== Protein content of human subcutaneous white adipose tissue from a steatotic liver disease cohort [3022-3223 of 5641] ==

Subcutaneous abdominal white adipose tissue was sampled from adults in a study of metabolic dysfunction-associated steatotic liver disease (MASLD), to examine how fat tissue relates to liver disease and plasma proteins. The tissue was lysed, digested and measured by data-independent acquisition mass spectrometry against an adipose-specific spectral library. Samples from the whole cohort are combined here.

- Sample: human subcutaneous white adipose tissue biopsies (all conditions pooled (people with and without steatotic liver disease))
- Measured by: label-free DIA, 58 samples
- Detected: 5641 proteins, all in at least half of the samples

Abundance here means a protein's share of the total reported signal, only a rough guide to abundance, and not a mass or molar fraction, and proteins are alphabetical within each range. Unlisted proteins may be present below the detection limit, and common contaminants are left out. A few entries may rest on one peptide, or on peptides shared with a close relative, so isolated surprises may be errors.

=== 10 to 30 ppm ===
- AAK1 [Q2M2I8]
- ACAD11 [Q709F0]
- ACKR1 [Q16570]
- ACSF3 [Q4G176]
- ADO [Q96SZ5]
- AGPAT3 [Q9NRZ7]
- AIMP2 [Q13155]
- ANTXR2 [P58335]
- APIP [Q96GX9]
- ARL2BP [Q9Y2Y0]
- ATP1B1 [P05026]
- ATP6V0C [P27449]
- BABAM1 [Q9NWV8]
- BAD [Q92934]
- BAG1 [Q99933]
- BCAP29 [Q9UHQ4]
- BCAT2 [O15382]
- BCL7C [Q8WUZ0]
- BLOC1S1 [P78537]
- BOLA1 [Q9Y3E2]
- BORCS8 [Q96FH0]
- BPNT2 [Q9NX62]
- BTNL9 [Q6UXG8]
- CASP3 [P42574]
- CASP8 [Q14790]
- CCDC47 [Q96A33]
- CCDC91 [Q7Z6B0]
- CDC34 [P49427]
- CDC42BPB [Q9Y5S2]
- CHCHD4 [Q8N4Q1]
- CKAP5 [Q14008]
- CLPB [Q9H078]
- CMAS [Q8NFW8]
- CNIH4 [Q9P003]
- COA3 [Q9Y2R0]
- COLEC12 [Q5KU26]
- COPZ1 [P61923]
- COQ8A [Q8NI60]
- CPOX [P36551]
- CRYBG1 [Q9Y4K1]
- DARS2 [Q6PI48]
- DCTD [P32321]
- DCUN1D1 [Q96GG9]
- DDX46 [Q7L014]
- DGAT1 [O75907]
- DIAPH2 [O60879]
- DNAJC13 [O75165]
- DOCK11 [Q5JSL3]
- DPP4 [P27487]
- DPYD [Q12882]
- DRAP1 [Q14919]
- EEF1E1 [O43324]
- EIF2B1 [Q14232]
- EIF2B2 [P49770]
- EMC7 [Q9NPA0]
- ENG [P17813]
- EPHB2 [P29323]
- EPS8L2 [Q9H6S3]
- EXOC6B [Q9Y2D4]
- FCN2 [Q15485]
- FGF2 [P09038]
- FHIP2A [Q5W0V3]
- FKBP15 [Q5T1M5]
- FLYWCH2 [Q96CP2]
- FNBP1 [Q96RU3]
- FXR1 [P51114]
- GALK2 [Q01415]
- GGA1 [Q9UJY5]
- GLS [O94925]
- GP1BB [P13224]
- GPT2 [Q8TD30]
- HERC4 [Q5GLZ8]
- IFITM3 [Q01628]
- IGF2R [P11717]
- IGHG3 [P01860]
- IGHV1-46 [P01743]
- IGKV2D-30/IGKV2-30 [A0A075B6S6]
- IPO9 [Q96P70]
- ISCA2 [Q86U28]
- ISG15 [P05161]
- IWS1 [Q96ST2]
- KIF13B [Q9NQT8]
- LCAT [P04180]
- LCP2 [Q13094]
- LDHD [Q86WU2]
- LTBP1 [Q14766]
- LUC7L [Q9NQ29]
- M6PR [P20645]
- MAN1A1 [P33908]
- MBP [P02686]
- METAP2 [P50579]
- MFN2 [O95140]
- MINDY3 [Q9H8M7]
- MMP2 [P08253]
- MRPL15 [Q9P015]
- MRPL21 [Q7Z2W9]
- MRPS7 [Q9Y2R9]
- MRTO4 [Q9UKD2]
- MT-ND4 [P03905]
- MTCH1 [Q9NZJ7]
- MYL4 [P12829]
- NAGA [P17050]
- NCALD [P61601]
- NCBP3 [Q53F19]
- NDUFB1 [O75438]
- NIF3L1 [Q9GZT8]
- NIPSNAP1 [Q9BPW8]
- NOLC1 [Q14978]
- NOP56 [O00567]
- NOTCH3 [Q9UM47]
- NR2C2AP [Q86WQ0]
- NT5C2 [P49902]
- NTAN1 [Q96AB6]
- NUMB [P49757]
- NUP153 [P49790]
- NUP98 [P52948]
- ORMDL2/ORMDL1 [Q53FV1]
- ORMDL3 [Q8N138]
- PDXP [Q96GD0]
- PFKP [Q01813]
- PIK3R1 [P27986]
- PITRM1 [Q5JRX3]
- PPDPF [Q9H3Y8]
- PPFIBP1 [Q86W92]
- PPP1R14B [Q96C90]
- PPP1R9A [Q9ULJ8]
- PPP3CA [Q08209]
- PRCP [P42785]
- PRKRA [O75569]
- PRPSAP1 [Q14558]
- PSIP1 [O75475]
- PSME3 [P61289]
- PTGES [O14684]
- PUDP [Q08623]
- PYCR3 [Q53H96]
- RAB29 [O14966]
- RABEP2 [Q9H5N1]
- RALBP1 [Q15311]
- RBSN [Q9H1K0]
- RCSD1 [Q6JBY9]
- RHOT1 [Q8IXI2]
- RIOK2 [Q9BVS4]
- RTL8C [A6ZKI3]
- SCO2 [O43819]
- SIRT5 [Q9NXA8]
- SKIC3 [Q6PGP7]
- SLC12A4 [Q9UP95]
- SLC16A1 [P53985]
- SNTA1 [Q13424]
- SPART [Q8N0X7]
- SPTLC1 [O15269]
- SRPX2 [O60687]
- STRIP1 [Q5VSL9]
- STX6 [O43752]
- SVIL [O95425]
- SYNC [Q9H7C4]
- SYNE3 [Q6ZMZ3]
- TBC1D9B [Q66K14]
- TCERG1 [O14776]
- THUMPD1 [Q9NXG2]
- TIPRL [O75663]
- TLE5 [Q08117]
- TMEM165 [Q9HC07]
- TXLNA [P40222]
- TXNIP [Q9H3M7]
- TXNRD2 [Q9NNW7]
- UBE2D4 [Q9Y2X8]
- UBE2O [Q9C0C9]
- UBE3B [Q7Z3V4]
- UBE4A [Q14139]
- UBL3 [O95164]
- UBQLN2 [Q9UHD9]
- UMPS [P11172]
- USE1 [Q9NZ43]
- USP7 [Q93009]
- VAMP7 [P51809]
- VILL [O15195]
- VPS13A [Q96RL7]
- VPS37A [Q8NEZ2]
- XPNPEP1 [Q9NQW7]
- XPO7 [Q9UIA9]
- YOD1 [Q5VVQ6]
- YTHDF3 [Q7Z739]
- ZFYVE19 [Q96K21]

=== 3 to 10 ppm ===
- BCL2 [P10415]
- CHCHD1 [Q96BP2]
- CILP [O75339]
- COQ5 [Q5HYK3]
- FMNL1 [O95466]
- HGFAC [Q04756]
- MAP2K6 [P52564]
- MAP3K20 [Q9NYL2]
- MRPS11 [P82912]
- NUP214 [P35658]
- PIGK [Q92643]
- PLOD1 [Q02809]
- PRPF6 [O94906]
- SARS2 [Q9NP81]
- SRSF5 [Q13243]
- TCEAL5/TCEAL3 [Q5H9L2]
- UBL4A [P11441]
- VPS11 [Q9H270]